== Rattus norvegicus Tpm1 – Tropomyosin alpha-1 chain [P04692] ==

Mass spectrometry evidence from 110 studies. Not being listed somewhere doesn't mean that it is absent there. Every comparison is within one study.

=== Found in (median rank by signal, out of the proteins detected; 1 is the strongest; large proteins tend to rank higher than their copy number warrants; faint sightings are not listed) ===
plantaris muscle; no. 5 of 1100 (1 study)
atrial cardiomyocytes; no. 11 of 4400 (1 study)
heart left ventricle; no. 9 of 2800 (3 studies, 5 to 15)
heart ventricle; no. 8 of 2100 (1 study)
heart; no. 12 of 2100 (14 studies, middle half 7 to 20)
colon; no. 11 of 1800 (1 study)
primitive heart tube; no. 23 of 7100 (1 study)
muscle; no. 15 of 1400 (1 study)
bone marrow mesenchymal stromal cells; no. 38 of 7300 (1 study)
spleen; no. 24 of 2600 (1 study)
skeletal muscle; no. 43 of 2600 (2 studies, 1 to 85)
tibialis anterior muscle; no. 23 of 640 (1 study)
cardiomyocytes; no. 62 of 3500 (4 studies, 45 to 85)
right ventricle; no. 64 of 3200 (2 studies, 7 to 120)
lung; no. 88 of 5100 (3 studies, 55 to 160)
gastrocnemius muscle; no. 25 of 400 (1 study)
cochlea; no. 77 of 2000 (1 study)
ependymal cells; no. 58 of 1100 (1 study)
right atrium; no. 140 of 5700 (1 study)
left atrium; no. 130 of 5600 (1 study)
cardiomyocyte-neuron co-culture; no. 91 of 2500 (1 study)
prostate; no. 140 of 3900 (1 study)
cardiac fibroblasts; no. 130 of 2800 (1 study)
astrocytes; no. 120 of 2200 (2 studies, 41 to 200)
periodontal ligament; no. 63 of 600 (1 study)
cerebellar white matter; no. 230 of 4900 (1 study)
cerebellum molecular layer; no. 240 of 5100 (1 study)
biotube graft; no. 170 of 1600 (1 study)
testis; no. 240 of 3100 (3 studies, 93 to 350)
left ventricle; no. 330 of 5400 (1 study)
visual cortex; no. 210 of 1900 (1 study)
nucleus accumbens; no. 390 of 5900 (2 studies, 380 to 400)
R28 cells; no. 340 of 4200 (1 study)
heart primordium; no. 470 of 7200 (1 study)
spinal cord; no. 460 of 6200 (3 studies, 450 to 1600)
glomerulus; no. 490 of 6200 (1 study)
kidney; no. 570 of 5100 (5 studies, 160 to 720)
hippocampus; no. 540 of 4400 (9 studies, middle half 380 to 780)
cerebrospinal fluid; no. 260 of 990 (1 study)
neocortex; no. 500 of 3300 (1 study)
neurointermediate lobe of pituitary; no. 780 of 7400 (2 studies, 600 to 960)
lateral septum; no. 560 of 3800 (1 study)
medial prefrontal cortex; no. 640 of 4500 (1 study)
frontal cortex; no. 750 of 5800 (2 studies, 520 to 980)
oligodendrocyte precursor cells; no. 650 of 3400 (1 study)
blood; no. 500 of 1400 (1 study)
kidney tubules; no. 1100 of 5900 (1 study)
brain; no. 820 of 3300 (7 studies, 160 to 1500)
skin; no. 410 of 780 (1 study)
RCS cells; no. 870 of 3400 (1 study)
trigeminal ganglion; no. 1000 of 4800 (1 study)
cortical neurons; no. 900 of 3300 (2 studies, 630 to 1200)
submandibular gland; no. 1100 of 4700 (1 study)
liver; no. 940 of 3500 (8 studies, middle half 680 to 1200)
cultured neuronal cells; no. 1300 of 6300 (1 study)
C6 cells; no. 630 of 1300 (1 study)
liver microtissues; no. 520 of 880 (1 study)
spinal dorsal horn; no. 820 of 1700 (1 study)
NR8383 cells; no. 1600 of 6000 (1 study)
INS-1 cells; no. 1500 of 5000 (1 study)
PC12 cells; no. 1800 of 3700 (2 studies, 1200 to 2400)
cerebral cortex; no. 2700 of 3900 (1 study)
INS-1E cells; no. 5200 of 10000 (1 study)

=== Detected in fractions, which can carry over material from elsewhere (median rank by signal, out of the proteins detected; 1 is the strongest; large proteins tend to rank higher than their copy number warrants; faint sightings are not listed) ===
cardiomyocytes, membranes and myofilaments; no. 20 of 1500 (1 study)
precision-cut lung slices, culture medium; no. 11 of 220 (1 study)
right ventricle, mitochondria; no. 67 of 2500 (1 study)
heart, mitochondria; no. 39 of 790 (1 study)
neonatal ventricular myocytes, culture medium; no. 44 of 620 (1 study)
spleen, extracellular matrix extract; no. 130 of 480 (1 study)
spermatids, manchette; no. 250 of 1700 (1 study)
prefrontal cortex, non-synaptic mitochondria; no. 280 of 960 (1 study)
hippocampus, synaptoneurosomes; no. 620 of 3800 (1 study)
frontal cortex, synaptosomes; no. 1200 of 6700 (1 study)
liver, microsomes; no. 1400 of 5400 (1 study)
L6 myoblasts, membranes; no. 1800 of 6200 (1 study)
INS-1E cells, nucleus; no. 2700 of 9300 (1 study)

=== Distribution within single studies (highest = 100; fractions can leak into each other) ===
skeletal muscle 100, heart 69, spleen 5, lung 3, down to liver 1
skeletal muscle 100, lung 29, testis 13, kidney 10
microvascular fragment spheroids 100, tumor cell spheroids 94, angiotumoroids 42
fractions of INS-1E cells: nucleus 100, cytoplasm 34, whole 28, membranes 17

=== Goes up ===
left ventricle myocardium of adult Wistar rats; supravalvar aortic stenosis vs sham control, both sedentary: 2.8x (n=10)
membrane-enriched fraction of rat L6 myoblast cell line differentiated into myotubes; 1 day of differentiation vs undifferentiated myoblasts: 1.5x (n=3)
membrane-enriched fraction of rat L6 myoblast cell line differentiated into myotubes; 3 days of differentiation vs undifferentiated myoblasts: 1.6x (n=3)
rat RCS chondrosarcoma cells; Torin1 vs untreated, Fam134a knockout: 1.6x (n=4)

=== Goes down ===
angiotumoroids of primary rat breast tumor cells co-cultured with adipose-derived microvascular fragments in low-attachment culture vs spheroids of primary rat breast tumor cells grown in low-attachment culture; angiotumoroid (tumor cells plus microvascular fragments) vs tumor cell spheroid: 2.2x (n=4)
angiotumoroids of primary rat breast tumor cells co-cultured with adipose-derived microvascular fragments in low-attachment culture vs spheroids of rat adipose-derived microvascular fragments grown in low-attachment culture; angiotumoroid (tumor cells plus microvascular fragments) vs microvascular fragment spheroid: 2.3x (n=4)
membrane-enriched fraction of rat L6 myoblast cell line differentiated into myotubes; 7-day myotubes vs undifferentiated myoblasts: 1.3x (n=3)

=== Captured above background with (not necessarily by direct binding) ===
streptavidin pull-downs from adult rat cardiomyocytes expressing Cavβ2b-V5-APEX2, treated with biotin-phenol; biotinylated (+H2O2) vs non-activated (-H2O2) Cavβ2b-APEX2 pull-down: 3.3x (n=3)
RFP-Trap pull-downs from neonatal rat ventricular myocytes; PDE3A1-mCherry pull-down vs mCherry alone: quantified only in PDE3A1 bait (n=3)

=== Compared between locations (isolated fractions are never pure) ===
Rattus norvegicus; C6 glioma cells vs astrocytes: 4.9x lower (n=11)
Rattus norvegicus; cardiac fibroblasts vs cardiomyocytes: 1.8x lower (n=3)
femoral bone tissue of rats; defect callus with scaffold vs contralateral bone, diabetic rats, 21 days: 3.3x higher (n=4)
Rattus norvegicus INS-1E cells; membrane fraction vs total lysate: 2.1x lower (n=3)
Rattus norvegicus INS-1E cells; nucleus vs total lysate: 3.1x higher (n=3)
Rattus norvegicus; kidney vs lung: 2.1x lower (n=8, technical repeats)
Rattus norvegicus; tubules vs glomeruli, after ex vivo perifusion: 2.9x lower (n=3)
heart tissue of rats; left atrium vs left ventricle: 2x higher (n=3)
Rattus norvegicus; lung vs kidney: 2.7x higher (n=4)
Rattus norvegicus; skeletal muscle vs liver, both fresh frozen: 270x higher (n=4)
Rattus norvegicus; leg muscle vs kidney: 10x higher (n=4)
Rattus norvegicus; testis vs liver, both fresh frozen: 3.4x higher (n=4)
Rattus norvegicus; testis vs liver: 1.7x lower (n=3)